== Hex2Cer 18:1;O2/18:2 ==

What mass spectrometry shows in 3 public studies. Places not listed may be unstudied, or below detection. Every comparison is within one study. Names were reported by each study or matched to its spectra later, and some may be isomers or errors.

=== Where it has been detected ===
liver (Mus musculus): 3 studies

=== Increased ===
liver of adult male C57BL/6 mice; high-fat diet for mother and offspring vs control diet for both: 5.3× (n=4)

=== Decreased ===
liver of adult male C57BL/6 mice; macrophage Hif1a knockout vs wild type, maternal high-fat diet and control diet for offspring: 4.3× (n=5)